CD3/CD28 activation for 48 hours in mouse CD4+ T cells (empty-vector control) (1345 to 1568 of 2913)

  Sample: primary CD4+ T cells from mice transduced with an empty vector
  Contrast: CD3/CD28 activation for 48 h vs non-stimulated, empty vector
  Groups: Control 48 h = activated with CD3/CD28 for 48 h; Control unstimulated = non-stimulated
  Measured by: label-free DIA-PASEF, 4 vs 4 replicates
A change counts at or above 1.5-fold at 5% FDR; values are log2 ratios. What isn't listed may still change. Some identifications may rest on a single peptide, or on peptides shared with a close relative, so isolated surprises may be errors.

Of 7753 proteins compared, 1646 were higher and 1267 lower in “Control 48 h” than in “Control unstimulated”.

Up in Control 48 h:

| gene name | log2 fold change | replicates agreeing |
| --- | --- | --- |
| Ube2q2 | +1.0 | 4/4 |
| Atp6v0a1 | +1.0 | 4/4 |
| Nmd3 | +1.0 | 4/4 |
| Ppif | +1.0 | 4/4 |
| Fem1b | +1.0 | 4/4 |
| Gpat4 | +1.0 | 4/4 |
| Wdr74 | +1.0 | 4/4 |
| Emc2 | +1.0 | 4/4 |
| Dtl | +1.0 | 4/4 |
| Dennd4a | +1.0 | 4/4 |
| Bcap29 | +1.0 | 4/4 |
| Slc25a22 | +1.0 | 4/4 |
| Acsl6 | +1.0 | 4/4 |
| Pgrmc1 | +1.0 | 4/4 |
| Pomk | +1.0 | 4/4 |
| Rsl24d1 | +1.0 | 4/4 |
| Mrpl32 | +1.0 | 4/4 |
| Mcur1 | +1.0 | 4/4 |
| Sqstm1 | +1.0 | 4/4 |
| Cdc34 | +1.0 | 4/4 |
| G3bp2 | +1.0 | 4/4 |
| Ggt7 | +1.0 | 4/4 |
| Gfm1 | +1.0 | 4/4 |
| Galnt3 | +1.0 | 4/4 |
| Adpgk | +1.0 | 4/4 |
| Tacc2 | +1.0 | 4/4 |
| Slc30a6 | +1.0 | 4/4 |
| Dnajc1 | +1.0 | 4/4 |
| Gramd1a | +1.0 | 4/4 |
| Tmem11 | +1.0 | 4/4 |
| Siva1 | +1.0 | 4/4 |
| Rpl35 | +1.0 | 4/4 |
| Esf1 | +1.0 | 4/4 |
| Ftl1 | +1.0 | 4/4 |
| Nop2 | +1.0 | 4/4 |
| Jtb | +1.0 | 4/4 |
| Tarbp1 | +1.0 | 4/4 |
| Ccne1 | +1.0 | 4/4 |
| Rpusd3 | +1.0 | 4/4 |
| Dync2i2 | +1.0 | 4/4 |
| Sumf2 | +1.0 | 4/4 |
| Dohh | +1.0 | 4/4 |
| Klhl20 | +1.0 | 4/4 |
| Sptlc1 | +1.0 | 4/4 |
| Ndufc2 | +1.0 | 4/4 |
| Rrbp1 | +1.0 | 4/4 |
| Tnfrsf18 | +1.0 | 4/4 |
| Nbr1 | +1.0 | 4/4 |
| Ptrh2 | +1.0 | 4/4 |
| Crcp | +1.0 | 4/4 |
| Atad3a | +1.0 | 4/4 |
| Mkln1 | +1.0 | 4/4 |
| Syvn1 | +1.0 | 4/4 |
| Mrps28 | +1.0 | 4/4 |
| Uqcc1 | +1.0 | 4/4 |
| Ly6e | +1.0 | 4/4 |
| Tasor2 | +1.0 | 4/4 |
| Q5EBG8 | +1.0 | 4/4 |
| Fbxo11 | +1.0 | 4/4 |
| Cmip | +1.0 | 4/4 |
| Alg3 | +1.0 | 4/4 |
| Slain1 | +1.0 | 4/4 |
| Rbpj | +1.0 | 4/4 |
| Mrpl1 | +1.0 | 4/4 |
| Ddx10 | +1.0 | 4/4 |
| Tsr1 | +1.0 | 4/4 |
| Il2rb | +1.0 | 4/4 |
| Clpb | +1.0 | 4/4 |
| Slc35f6 | +1.0 | 4/4 |
| Rbms2 | +1.0 | 4/4 |
| Aebp2 | +1.0 | 4/4 |
| Abcb6 | +1.0 | 4/4 |
| Ndufb7 | +1.0 | 4/4 |
| St7 | +1.0 | 4/4 |
| H13 | +1.0 | 4/4 |
| Imp3 | +1.0 | 4/4 |
| Gga2 | +1.0 | 4/4 |
| Lztr1 | +1.0 | 4/4 |
| Hsph1 | +1.0 | 4/4 |
| Tmem134 | +1.0 | 4/4 |
| Nom1 | +1.0 | 4/4 |
| H2ac20/Hist2h2aa1 | +1.0 | 4/4 |
| Ptdss1 | +1.0 | 4/4 |
| Mtr | +1.0 | 4/4 |
| Fcho2 | +1.0 | 3/3 |
| Slc35e1 | +1.0 | 4/4 |
| Slc39a7 | +1.0 | 4/4 |
| Slc35a3 | +1.0 | 4/4 |
| Tmed3 | +1.0 | 4/4 |
| Ubiad1 | +1.0 | 4/4 |
| Dnajb4 | +0.9 | 4/4 |
| Gnptg | +0.9 | 4/4 |
| Asb6 | +0.9 | 4/4 |
| Mboat7 | +0.9 | 4/4 |
| Pes1 | +0.9 | 4/4 |
| Srprb | +0.9 | 4/4 |
| Fbxo33 | +0.9 | 4/4 |
| Tnrc6a | +0.9 | 4/4 |
| Mfsd8 | +0.9 | 4/4 |
| Diaph2 | +0.9 | 4/4 |
| Dnaja3 | +0.9 | 4/4 |
| Appbp2 | +0.9 | 4/4 |
| Q91WE4 | +0.9 | 4/4 |
| Timm29 | +0.9 | 4/4 |
| Dbt | +0.9 | 4/4 |
| Pgap1 | +0.9 | 4/4 |
| Ttc27 | +0.9 | 4/4 |
| Knop1 | +0.9 | 4/4 |
| Gpr183 | +0.9 | 4/4 |
| Rpf1 | +0.9 | 4/4 |
| Atraid | +0.9 | 4/4 |
| Leprot | +0.9 | 4/4 |

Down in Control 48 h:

| gene | log2 fold change | replicates agreeing |
| --- | --- | --- |
| Krit1 | -0.9 | 4/4 |
| Pea15 | -0.9 | 3/3 |
| Cyth1 | -0.9 | 4/4 |
| Pwwp3a | -0.9 | 4/4 |
| Cnn2 | -0.9 | 4/4 |
| Pten | -0.9 | 4/4 |
| Fam120b | -0.9 | 4/4 |
| Stat1 | -0.9 | 4/4 |
| Sipa1 | -0.9 | 4/4 |
| Agap2 | -0.9 | 4/4 |
| Sub1 | -0.9 | 4/4 |
| Ubxn7 | -0.9 | 4/4 |
| Pygo2 | -0.9 | 4/4 |
| Ldha | -0.9 | 4/4 |
| Eef1akmt2 | -0.9 | 4/4 |
| Tbc1d1 | -0.9 | 4/4 |
| Ccsap | -0.9 | 4/4 |
| Mapk14 | -0.9 | 4/4 |
| Tango2 | -0.9 | 4/4 |
| Pygm | -0.9 | 4/4 |
| Fanci | -0.9 | 4/4 |
| Snx15 | -0.9 | 4/4 |
| Pgk1 | -0.9 | 4/4 |
| Kctd12 | -0.9 | 4/4 |
| Xndc1 | -0.9 | 4/4 |
| Mical1 | -0.9 | 4/4 |
| Ncapd2 | -0.9 | 4/4 |
| Slc44a2 | -0.9 | 4/4 |
| Lmnb1 | -0.9 | 4/4 |
| Prkaca | -0.9 | 4/4 |
| Aldoa | -0.9 | 4/4 |
| Tle5 | -0.9 | 4/4 |
| Sorbs1 | -0.9 | 4/4 |
| Cyrib | -0.9 | 4/4 |
| Ndufa3 | -0.9 | 4/4 |
| H2-Q6 | -0.9 | 4/4 |
| Firrm | -0.9 | 3/3 |
| Svbp | -0.9 | 3/3 |
| Ptpra | -0.9 | 4/4 |
| Blmh | -0.9 | 4/4 |
| Hcls1 | -0.9 | 4/4 |
| Slc28a2 | -0.9 | 4/4 |
| Phpt1 | -0.9 | 4/4 |
| Zkscan3 | -0.9 | 4/4 |
| Klc3 | -0.9 | 4/4 |
| Nt5c3b | -0.9 | 4/4 |
| Cd96 | -0.9 | 4/4 |
| Creb1 | -0.9 | 4/4 |
| Zhx3 | -0.9 | 4/4 |
| Fech | -0.9 | 4/4 |
| Ctdsp1 | -0.9 | 4/4 |
| Raly | -0.9 | 4/4 |
| Hspa1l | -0.9 | 4/4 |
| Ankrd44 | -0.9 | 4/4 |
| Natd1 | -0.9 | 4/4 |
| Neu3 | -0.9 | 3/3 |
| Mutyh | -0.9 | 3/3 |
| Tesc | -0.9 | 4/4 |
| Map4 | -0.9 | 4/4 |
| Rad18 | -0.9 | 4/4 |
| Psme1 | -0.9 | 4/4 |
| Arf5 | -0.9 | 4/4 |
| Cdca8 | -0.9 | 4/4 |
| Prdx6 | -0.9 | 4/4 |
| Ptk2b | -0.9 | 4/4 |
| Pik3r5 | -0.9 | 4/4 |
| Ptrhd1 | -0.9 | 3/3 |
| Gimap8 | -0.9 | 4/4 |
| Ube2d1 | -0.9 | 4/4 |
| Nat2 | -0.9 | 4/4 |
| Ctbp1 | -0.9 | 4/4 |
| Xiap | -0.9 | 4/4 |
| Wdr44 | -0.9 | 4/4 |
| Arhgap12 | -0.9 | 4/4 |
| Tmco4 | -0.9 | 4/4 |
| Arpp19 | -0.9 | 4/4 |
| Rgs3 | -0.9 | 4/4 |
| Trim21 | -0.9 | 4/4 |
| Rasgrp1 | -0.9 | 4/4 |
| Lrch4 | -0.9 | 4/4 |
| Pygl | -0.9 | 4/4 |
| Ogg1 | -0.9 | 4/4 |
| Trav14d-2 | -0.9 | 4/4 |
| Col6a3 | -0.9 | 4/4 |
| Asl | -0.9 | 4/4 |
| Ccdc82 | -0.9 | 4/4 |
| Gng12 | -0.9 | 4/4 |
| Dpp8 | -0.9 | 4/4 |
| Rlig1 | -0.9 | 4/4 |
| Msh2 | -0.9 | 4/4 |
| Scp2 | -0.9 | 4/4 |
| Syne1 | -0.8 | 4/4 |
| Rtf1 | -0.8 | 4/4 |
| Plcb2 | -0.8 | 3/3 |
| Ncald | -0.8 | 4/4 |
| Mastl | -0.8 | 4/4 |
| Gtpbp2 | -0.8 | 4/4 |
| Wbp2 | -0.8 | 4/4 |
| Mgmt | -0.8 | 4/4 |
| Cntrob | -0.8 | 4/4 |
| Necap2 | -0.8 | 4/4 |
| Map4k2 | -0.8 | 4/4 |
| Ptgr2 | -0.8 | 4/4 |
| Srpk2 | -0.8 | 4/4 |
| Ccdc91 | -0.8 | 4/4 |
| Nsl1 | -0.8 | 4/4 |
| Ncoa1 | -0.8 | 4/4 |
| Sirt6 | -0.8 | 4/4 |
| Ift25 | -0.8 | 4/4 |
| Bach2 | -0.8 | 4/4 |
| Dlg3 | -0.8 | 4/4 |
| Trim30a | -0.8 | 4/4 |